## Homo sapiens EDRF1 (Erythroid differentiation-related factor 1)

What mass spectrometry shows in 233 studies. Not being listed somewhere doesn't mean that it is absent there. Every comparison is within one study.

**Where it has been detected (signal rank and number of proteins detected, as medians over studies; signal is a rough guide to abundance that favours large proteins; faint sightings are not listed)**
* SK-MEL-28 cells: #860 of 11000 (1 study)
* lymphoma cell lines: #1500 of 9100 (1 study)
* ovarian clear cell carcinoma cells: #1600 of 6100 (1 study)
* HaCaT cells (Homo sapiens with Human alphaherpesvirus 1): #1700 of 5800 (1 study)
* NCI-H929 cells: #2200 of 8500 (1 study)
* embryoid bodies: #2700 of 9500 (1 study)
* cancer cell lines: #2500 of 7300 (1 study)
* Flp-In T-REx 293 cells: #2700 of 8300 (1 study)
* OCI-Ly1 cells: #2700 of 7900 (1 study)
* fibroblasts (Homo sapiens with human cytomegalovirus): #2600 of 6600 (1 study)
* JJN-3 cells: #3000 of 8400 (1 study)
* JHOC-5 cells: #2500 of 5100 (1 study)
* HT-29 cells: #3100 of 7500 (3 studies, 2700 to 6400)
* foreskin fibroblasts: #3400 of 9000 (1 study)
* T-REx-293 cells: #3100 of 7100 (2 studies, 3000 to 3200)
* Ramos cells: #3000 of 6700 (2 studies, 2300 to 3700)
* RC-K8 cells: #3300 of 7800 (1 study)
* MIA PaCa-2 cells: #3000 of 6500 (2 studies, 2800 to 3300)
* HFFF-TERT fibroblasts (Homo sapiens with human cytomegalovirus): #3300 of 7300 (1 study)
* MEL202 R625G-DEG cells: #3400 of 7900 (1 study)
* Flp-In 293 cells: #3400 of 7700 (1 study)
* HFFF-TERT fibroblasts (Homo sapiens with Human betaherpesvirus 5): #3200 of 7000 (2 studies, 2900 to 3600)
* 1321N1 cells: #4000 of 11000 (1 study)
* D283 Med cells: #3800 of 9600 (1 study)
* testis: #3000 of 5700 (1 study)
* LM2 cells: #3400 of 7400 (1 study)
* PANC-1 cells: #3500 of 7800 (3 studies, 1500 to 4900)
* cultured breast cell line: #3300 of 6900 (1 study)
* A549-ACE2 cells: #3100 of 5700 (2 studies, 2300 to 3800)
* SUM159PT cells: #3500 of 7200 (1 study)
* HEK293A cells: #2700 of 4400 (1 study)
* SD-1 cells: #3100 of 5700 (1 study)
* A375 cells: #3500 of 7400 (4 studies, 2000 to 4000)
* blastocyst: #3200 of 5800 (1 study)
* A549-ACE2 cells (Homo sapiens with Severe acute respiratory syndrome coronavirus 2): #3200 of 5700 (2 studies, 2700 to 3600)
* T-ALL cells: #3600 of 7500 (1 study)
* QBI-293 cells: #3500 of 7000 (1 study)
* HAP1 cells: #3600 of 7200 (7 studies, 2600 to 5300)
* THP-1 macrophages: #3600 of 7100 (1 study)
* Kasumi-1 cells: #2700 of 4200 (1 study)
* HCT116 cells: #3600 of 7000 (14 studies, middle half 2400 to 3900)
* KBM-7 cells: #3700 of 7500 (1 study)
* H9 embryonic stem cells: #3000 of 4600 (1 study)
* HEK293T cells: #3700 of 7100 (20 studies, middle half 2800 to 4500)
* glioma stem cells: #4100 of 8500 (2 studies, 3700 to 4400)
* induced pluripotent stem cells: #4000 of 7900 (8 studies, middle half 3500 to 4300)
* U937 cells: #3800 of 7300 (1 study)
* HT-1080 cells: #4100 of 8200 (3 studies, 1500 to 4700)
* NB1 cells: #4100 of 8300 (2 studies, 2100 to 6200)
* 2-cell embryo: #3500 of 6100 (1 study)
* THP-1 macrophages (Homo sapiens with Vaccinia virus): #3900 of 7200 (1 study)
* germinal vesicle oocytes: #3600 of 6000 (1 study)
* Burkitt lymphoma tumor: #3200 of 4900 (1 study)
* OVCAR-8 cells: #3800 of 6600 (1 study)
* K029A cells: #3800 of 6600 (1 study)
* MCF7 cells: #4100 of 8000 (2 studies, 3600 to 4600)
* Caco-2 cells: #3900 of 7100 (2 studies, 2700 to 5100)
* Huh7 cells: #4400 of 8700 (4 studies, 3200 to 5800)
* KYSE-270 cells: #4300 of 8300 (1 study)
* U2OS cells: #4200 of 8000 (5 studies, 1900 to 6300)
* HEK293 cells: #4000 of 7200 (20 studies, middle half 3200 to 4500)
* AML cells: #3600 of 5700 (1 study)
* ES-2 cells: #3300 of 4800 (1 study)
* SW480 cells: #4100 of 7200 (2 studies, 1800 to 6300)
* A2780 cells: #4200 of 7600 (2 studies, 4000 to 4400)
* embryonic stem cells: #4600 of 9000 (3 studies, 2400 to 5700)
* SH-SY5Y cells: #4500 of 8700 (7 studies, 1700 to 5800)
* Jurkat cells: #4400 of 8100 (4 studies, 1800 to 5400)
* SCaBER cells: #3600 of 5400 (1 study)
* 293T cells (Homo sapiens with Severe acute respiratory syndrome coronavirus 2): #4300 of 7600 (1 study)
* colon cancer cells: #3800 of 6100 (1 study)
* 293T cells: #4300 of 7600 (1 study)
* kidney tubular epithelial cells: #4700 of 9200 (1 study)
* NCI-H1568 cells: #4200 of 7200 (1 study)
* OPM-2 cells: #4500 of 8100 (1 study)
* HFFF2 cells (Homo sapiens with Human betaherpesvirus 5): #4200 of 6800 (1 study)
* TEX cells: #4200 of 6800 (1 study)
* HCCLM3 cells: #3900 of 5800 (1 study)
* hTERT RPE-1 cells: #4600 of 7800 (2 studies, 3800 to 5300)
* COR-L24 cells: #4800 of 8500 (1 study)
* MRC-5 cells: #4000 of 5900 (1 study)
* MM.1S cells: #4600 of 7600 (2 studies, 4500 to 4600)
* RKO cells: #4500 of 7300 (3 studies, 3300 to 5000)
* HaCaT cells: #4800 of 8400 (3 studies, 1800 to 6700)
* NALM-6 cells: #4800 of 8100 (1 study)
* K562 cells: #4800 of 8100 (3 studies, 1500 to 5300)
* TIG-3 cells: #4300 of 6700 (1 study)
* MDA-MB-231 cells: #4500 of 7000 (4 studies, 3500 to 6300)
* NB4 cells: #4100 of 6000 (1 study)
* hESC-derived organoids: #4500 of 7200 (1 study)
* melanoma cells: #4600 of 7400 (1 study)
* 22Rv1 cells: #4600 of 7300 (1 study)
* LS180 cells: #5600 of 11000 (1 study)
* HEK293 Flp-In cells: #4900 of 8400 (1 study)
* Huh7 cells (Homo sapiens with Severe acute respiratory syndrome coronavirus 2): #4700 of 7600 (1 study)
* MelJuSo cells: #4400 of 6700 (1 study)
* fibroblasts (Homo sapiens with Human betaherpesvirus 5): #4500 of 6900 (1 study)
* MAST109 cells: #5200 of 8700 (1 study)
* SNU-423 cells: #4500 of 6600 (1 study)
* trophectoderm-like cells: #5200 of 8600 (1 study)
* PSN1 cells: #5300 of 8900 (1 study)
* NCI-H660 cells: #5500 of 9500 (1 study)
* DLD-1 cells: #5500 of 9300 (2 studies, 5000 to 5900)
* A549 cells: #5200 of 8100 (6 studies, 3800 to 6400)
* MDA-MB-468 cells: #6000 of 11000 (1 study)
* PC-3 cells: #5500 of 9000 (1 study)
* Caco-2 cells (Homo sapiens with Severe acute respiratory syndrome coronavirus 2): #5000 of 7400 (1 study)
* A549 cells (Homo sapiens with Influenza A virus): #5500 of 8800 (2 studies, 5400 to 5700)
* LNCaP cells: #5600 of 8800 (1 study)
* MCF7 and T47D cells: #5100 of 7400 (1 study)
* HepG2 cells: #5400 of 8200 (3 studies, 3000 to 6300)
* Mast97 cells: #5700 of 8700 (1 study)
* prostate cancer cells: #6000 of 9600 (1 study)
* iPSC-derived cardiomyocytes: #6600 of 11000 (1 study)
* Merkel cell carcinoma xenograft tumor (Homo sapiens with Mus musculus): #6500 of 11000 (1 study)
* head and neck squamous cell carcinoma tumor: #6400 of 9200 (1 study)

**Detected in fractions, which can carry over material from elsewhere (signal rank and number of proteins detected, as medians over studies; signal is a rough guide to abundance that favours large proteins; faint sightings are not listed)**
* MCF-12F cells, mitochondria: #380 of 2100 (1 study)
* MDA-MB-231 cells, mitochondria: #390 of 2100 (1 study)
* T47D cells, mitochondria: #520 of 2100 (1 study)

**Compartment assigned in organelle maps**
* ribosome (UniProt gives nucleus): Flp-In 293 cells
* nucleus: U2OS cells
* cytosol (UniProt gives nucleus): NCI-H2009 cells
* centrosome (UniProt gives nucleus): HEK293 cells

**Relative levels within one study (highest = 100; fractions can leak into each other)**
* HCC38 cells 100, CAL-51 cells 60, MCF7 cells 54, HCC1419 cells 50, down to BT-20 cells 36
* CCRF-SB cells 100, Jurkat cells 93, COG-LL-356h cells 91, A3 cells 87, down to COG-LL-394h cells 28
* KYSE-270 cells 100, COR-L24 cells 85, TT cells 24, SU.86.86 cells 7
* HEK293T cells 100, Jurkat cells 47, SK-N-AS cells 46, CAL-33 cells 33
* HCT116 cells 100, HEK293T cells 94, U2OS cells 46, RPE1 cells 40
* MIA PaCa-2 cells 100, PANC-1 cells 61, HPAC cells 20, SW1990 cells 11, down to Panc 10.05 cells 9
* fractions of HEK293T cells: whole 100, microsomes 79, REEP5-positive ER membrane vesicles 45

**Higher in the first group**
* primary B cells isolated from human peripheral blood and cultured; EBV infection (2 days) vs uninfected: 2.9x (n=3)
* primary B cells isolated from human peripheral blood and cultured; EBV infection (4 days) vs uninfected: 3.4x (n=3)
* primary B cells isolated from human peripheral blood and cultured; EBV infection (7 days) vs uninfected: 3.1x (n=3)
* primary B cells isolated from human peripheral blood and cultured; EBV infection (14 days) vs uninfected: 3.2x (n=3)
* primary B cells isolated from human peripheral blood and cultured; EBV infection (28 days) vs uninfected: 3.3x (n=3)
* cultured human cells; FBL knockdown vs scrambled control, 48 h: 1.4x (n=3)
* cultured human cells; FBL knockdown vs scrambled control, 96 h: 1.7x (n=3)
* human HEK293T cells; chronic heat stress 39 °C for 1 day vs 37 °C, wild type: 1.6x (n=3)
* human HEK293T cells; MG132 vs DMSO in complete medium: 1.9x (n=4)
* human HEK293T cells; MG132 vs DMSO in cysteine-free medium: 1.9x (n=4)
* human HFFF-TERT fibroblasts; MG132 (from 2 h after infection) vs no MG132, in vaccinia virus infection at 12 h: 1.5x (n=3)
* human HT-1080 cells; NCGC-6782 (1 µM, 24 h) vs DMSO: 1.7x (n=4)
* human induced pluripotent stem cells 201B7 vs human dermal fibroblasts HDF1388 in culture; iPSC 201B7 vs parental dermal fibroblasts: 2.3x (n=3)
* human induced pluripotent stem cells differentiated into keratinocytes in culture; passage 0 vs day 17 of differentiation: 1.6x (n=5)
* human K029A melanoma cells; chronic BRAF-inhibitor resistant vs parental, both DMSO-treated: 1.3x (n=3)
* human K029A melanoma cells; pitavastatin plus GGPP vs pitavastatin alone, in BRAF-inhibitor resistant cells: 1.3x (n=3)
* early-stage non-small cell lung cancer tumours; large cell neuroendocrine carcinoma vs adenocarcinoma: 1.3x (n=10)
* conditioned medium of human LX-2 hepatic stellate cell line; TGF-β1 vs untreated: 1.5x (n=4)
* human induced pluripotent stem cell-derived retinal pigment epithelium monolayers; 12 h after enzymatic dissociation vs undissociated monolayer: 1.5x (n=3)
* formalin-fixed paraffin-embedded testis biopsies from men with azoospermia; hypospermatogenesis vs obstructive azoospermia with normal spermatogenesis: 1.9x (n=9)

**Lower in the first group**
* human A431 epidermoid carcinoma cells; gefitinib (48 h) vs untreated, both with control siRNA: 1.5x (n=3)
* human A431 epidermoid carcinoma cells; gefitinib (48 h) vs untreated, both with BCL6 siRNA: 1.4x (n=3)
* 10-week cortical organoids differentiated from human induced pluripotent stem cells vs human induced pluripotent stem cells (UCLiOO017-A-1 line); cortical organoids (IDMA medium) vs undifferentiated iPSCs: quantified only in iPSC (n=3)
* cultured human cells (FamC set); Torin vs DMSO: 1.5x (n=4)
* human cultured cells; cysteine vs untreated: 1.7x (n=3)
* embryoid bodies differentiated from human H9 embryonic stem cells vs human H9 embryonic stem cells; embryoid body differentiation vs undifferentiated stem cells: 1.5x (n=3)
* embryoid bodies differentiated from human HS980 embryonic stem cells vs human HS980 embryonic stem cells; embryoid body differentiation vs undifferentiated stem cells: 1.6x (n=3)
* human HCC827 lung adenocarcinoma cells; gefitinib-resistant HCC827/GR vs parental HCC827: 26x (n=3)
* human HCT116 colon cancer cells; 40 µM berberine vs DMSO control: quantified only in control (n=3, technical repeats)
* human HEK293 cells; MRPS27 knockout vs wild type: quantified only in wild-type (n=4)
* human HEK293 wild-type cells; hypoxia (1% O2, 1 week) vs normoxia (21% O2): 1.9x (n=3)
* human HEK293T cells; DMAC1 knockout vs wild type: 2.2x (n=3)
* human HMC3 microglial cells; narciclasine (24 h) vs DMSO: 2.7x (n=3)
* human HMC3 microglial cells; Torin2 (24 h) vs DMSO: 1.9x (n=3)
* human HT29 colorectal cancer cells; PHD2 and GSTP1 double knockout vs control: 1.8x (n=3)
* NP-40-soluble fraction of human IMR90 lung fibroblasts; replicative senescent vs proliferative: 1.8x (n=4)
* induced hepatocytes differentiated from human iPSCs in culture vs human induced pluripotent stem cells; induced hepatocytes vs iPSCs, both control: quantified only in iPSC control (n=5)
* H9 human embryonic stem cells differentiating into induced neurons by NGN2 induction; day 4 vs day 0 of neuronal differentiation: 1.3x (n=2)
* H9 human embryonic stem cells differentiating into induced neurons by NGN2 induction; day 6 vs day 0 of neuronal differentiation: 1.3x (n=2)
* H9 human embryonic stem cells differentiating into induced neurons by NGN2 induction; day 8 vs day 0 of neuronal differentiation: 1.4x (n=2)
* H9 human embryonic stem cells differentiating into induced neurons by NGN2 induction; day 10 vs day 0 of neuronal differentiation: 1.6x (n=2)
* H9 human embryonic stem cells differentiating into induced neurons by NGN2 induction; day 12 vs day 0 of neuronal differentiation: 1.5x (n=2)
* human iPSC-derived cells carrying doxycycline-inducible NGN2, cultured feeder-free; day 7 of neuronal induction vs undifferentiated iPSCs: 2.9x (n=3)
* human iPSC-derived cells carrying doxycycline-inducible NGN2, cultured feeder-free; day 14 of neuronal induction vs undifferentiated iPSCs: 2.5x (n=3)
* human iPSC-derived endothelial cells vs human induced pluripotent stem cells; iPSC-derived endothelial cells (day 21) vs undifferentiated iPSCs: 3.8x (n=3)
* human induced pluripotent stem cells differentiated into keratinocytes in culture; day 17 of differentiation vs day 0: 3.3x (n=5)
* human KOLF2.1J iPSCs differentiated into neurons in culture; day 7 of neuronal differentiation vs undifferentiated iPSCs: 2.7x (n=5)
* human KOLF2.1J iPSCs differentiated into neurons in culture; day 10 of neuronal differentiation vs undifferentiated iPSCs: 4x (n=5)
* human KOLF2.1J iPSCs differentiated into neurons in culture; day 14 of neuronal differentiation vs undifferentiated iPSCs: 3.5x (n=5)
* human KOLF2.1J iPSCs differentiated into neurons in culture; day 21 of neuronal differentiation vs undifferentiated iPSCs: 3.5x (n=5)
* human KOLF2.1J iPSCs differentiated into neurons in culture; day 28 of neuronal differentiation vs undifferentiated iPSCs: 2.6x (n=5)
* human NGN3-inducible iPSC-derived neurons (NGN3m line) differentiated in culture; day 3 vs day 0 of doxycycline-induced NGN3 differentiation: 2x (n=3)
* human NGN3-inducible iPSC-derived neurons (NGN3m line) differentiated in culture; day 5 vs day 0 of doxycycline-induced NGN3 differentiation: 2.9x (n=3)
* human Ff-I01 iPSCs differentiated into hepatocyte-like cells in 2D culture; day 7 of differentiation vs day 0 iPSCs: 1.8x (n=3)
* human Ff-I01 iPSCs differentiated into hepatocyte-like cells in 2D culture; day 11 of differentiation vs day 0 iPSCs: 1.7x (n=3)
* human Ff-I01 iPSCs differentiated into hepatocyte-like cells in 2D culture; day 13 of differentiation vs day 0 iPSCs: 2.1x (n=3)
* human Ff-I01 iPSCs differentiated into hepatocyte-like cells in 2D culture; day 17 of differentiation vs day 0 iPSCs: 2.1x (n=2)
* human Ff-I01 iPSCs differentiated into hepatocyte-like cells in 2D culture; day 21 of differentiation vs day 0 iPSCs: 1.8x (n=3)
* human Jurkat T cells; activation for 18 h vs unstimulated: 1.5x (n=3)
* immortalized human KM155C25 skeletal muscle satellite cells; differentiation day 1 (24 h) vs proliferating myoblasts (day -1): 1.3x (n=3)
* immortalized human KM155C25 skeletal muscle satellite cells; differentiation day 4 (96 h) vs proliferating myoblasts (day -1): 1.5x (n=3)
* human LNCaP cells; compound T (48 h) vs DMSO: 5.4x (n=3)
* human LUHMES cells differentiated towards neurons in culture; day 15 of differentiation vs day 0, wild type: 2.8x (n=3)
* human MCF7 breast cancer cells; tamoxifen-resistant (TAMR) vs parental, both serum-starved and unstimulated: 3.9x (n=3)
* human MDA-MB-231 breast cancer cells; CD44 siRNA knockdown vs control: 1.6x (n=3)
* human MDA-MB-231 breast cancer cells; palbociclib (7 days) vs DMSO, in serum-containing medium: 1.4x (n=2)
* human MDA-MB-231 triple-negative breast cancer cells; radioresistant vs parental (radiosensitive): 2.5x (n=3)
* human MM.1S multiple myeloma cells; E14 (1 µM, 18 h) vs DMSO: 1.7x (n=4)
* human NB1 neuroblastoma cells; ALKAL2 with lorlatinib vs ALKAL2 alone, 24 h: 1.4x (n=2)
* human NCI-H1944 lung adenocarcinoma cells; IFN-γ (48 h) vs no IFN-γ, both with negative control siRNA: 1.4x (n=3)
* human NCI-H1944 lung adenocarcinoma cells; IFN-γ (48 h) vs no IFN-γ, both with PTP4A1 siRNA: 1.5x (n=3)
* human OCI-Ly7 diffuse large B cell lymphoma cells; EZH2 inhibitor vs DMSO: 1.7x (n=4)
* human OCI-Ly8 diffuse large B cell lymphoma cells; DOT1L inhibitor plus EZH2 inhibitor vs DMSO: 1.6x (n=4)
* human PANC-1 pancreatic cancer cells; PRLX-93936 (500 nM, 10 h) vs DMSO: 1.7x (n=3)
* human PANC-1 pancreatic cancer cells; RMC-7977 (168 h) vs DMSO: 1.6x (n=3)
* human PaTu-8988T pancreatic cancer cells; 5 uM brequinar (24 h) vs DMSO: 1.6x (n=3)
* human PC3 cells; compound T (48 h) vs DMSO: 2.7x (n=3)
* human SU-DHL-6 diffuse large B cell lymphoma cells; DOT1L inhibitor plus EZH2 inhibitor vs DMSO: 1.7x (n=4)
* human SW1222 colorectal cancer cells; hypoxia vs normoxia, both at pH 6.4: 1.8x (n=3)
* human SW620 colorectal adenocarcinoma cells; Pladienolide B (1.5 nM, 48 h) vs untreated: 1.3x (n=3)
* human UM-Chor1 chordoma cells expressing Cas9; TBXT-inhibiting DARPin D4 vs control DARPin E3_5, both with non-targeting sgRNA: 2x (n=3)

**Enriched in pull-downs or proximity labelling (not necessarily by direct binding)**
* streptavidin pull-downs of biotinylated proteins from human cells with doxycycline-inducible TurboID fusions; RAF1 catalytic domain-TurboID vs GFP-TurboID, both in full medium: 2.8x (n=3)
* streptavidin pull-downs of biotinylated proteins from human cells with doxycycline-inducible TurboID fusions; RAF1 catalytic domain-TurboID vs GFP-TurboID, both serum starved for 20 h: 2.9x (n=3)
* streptavidin pull-downs of biotinylated proteins from human cells with doxycycline-inducible TurboID fusions; RAF1 catalytic domain-TurboID vs GFP-TurboID, both amino acid starved for 30 min: 3.5x (n=3)
* Strep affinity pull-downs from human HEK293T cells; TwinStrep-AMPK alpha1 pull-down vs vector control pull-down: quantified only in AMPK alpha1 bait (n=3)
* immunoprecipitates from Dicer-knockout HEK293T cells stably expressing FLAG-HA-tagged human DICER; anti-HA DICER IP vs anti-MYC control IP, both mock-infected: quantified only in DICER IP mock (n=3, technical repeats)
* anti-GFP BiCAP pull-downs from human HEK293T cells co-expressing V1 and V2 constructs; FAM134B BiCAP pull-down vs control vector pull-down: 2.7x (n=3)
* anti-GFP BiCAP pull-downs from human HEK293T cells co-expressing V1 and V2 constructs; FAM134B BiCAP pull-down vs control vector pull-down, both with Torin 1: 2.4x (n=3)
* anti-FLAG pull-downs from human HEK293T cells; FLAG-USP19 pull-down vs FLAG-MXRA8 pull-down: 2.8x (n=4)
* streptavidin pull-downs of APEX-biotinylated proteins from tetracycline-induced human U2OS cells under sodium arsenate stress; G3BP1-APEX vs NES-APEX pull-down, both with DMSO and arsenate stress: 2.3x (n=3)
* streptavidin pull-downs of APEX-biotinylated proteins from tetracycline-induced human U2OS cells under sodium arsenate stress; G3BP1-APEX vs NES-APEX pull-down, both with QUMA-1 and arsenate stress: 2.2x (n=4)
* APEX2 proximity-labelling streptavidin pull-downs from human U2OS Flp-In T-REx cells expressing mitochondria-anchored FRB-FIS1; APEX2-ULK1-K46I vs APEX2 alone, both tethered to mitochondria: 2.8x (n=3)

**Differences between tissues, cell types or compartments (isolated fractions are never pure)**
* Homo sapiens; foreskin fibroblasts vs H9 embryonic stem cells: 1.5x lower (n=3)
* Homo sapiens; foreskin fibroblasts vs HS980 embryonic stem cells: 1.4x lower (n=3)
* Homo sapiens; RKO cells vs iPSCs: 1.4x lower (n=3)

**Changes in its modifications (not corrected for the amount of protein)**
* T632 phosphorylation (Q3B7T1): human BL-2 Burkitt lymphoma cells; 30 min anti-IgM stimulation vs unstimulated, both with DMSO solvent: 1.8x higher (n=2)
* T632 phosphorylation (Q3B7T1): human cardiac myocytes (HCM) in culture; 10% serum (10 min) vs untreated: 12x higher (n=4)
* T632 phosphorylation (Q3B7T1): human ML-1 cells; 10% serum (10 min) vs untreated: 16x higher (n=4)